Title: MPAO1 (Polyamine oxidase 1) in Zea mays

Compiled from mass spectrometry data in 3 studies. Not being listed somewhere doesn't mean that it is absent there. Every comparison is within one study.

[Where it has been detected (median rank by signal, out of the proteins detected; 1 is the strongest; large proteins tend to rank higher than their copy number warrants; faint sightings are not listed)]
• leaf (Zea mays with Bipolaris maydis): no. 280 of 680 (1 study)
• root (Zea mays with Herbaspirillum seropedicae): no. 390 of 1000 (1 study)

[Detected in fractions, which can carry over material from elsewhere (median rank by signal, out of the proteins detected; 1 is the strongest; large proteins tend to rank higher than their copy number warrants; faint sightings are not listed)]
• leaf, depleted of abundant proteins: no. 110 of 2100 (1 study)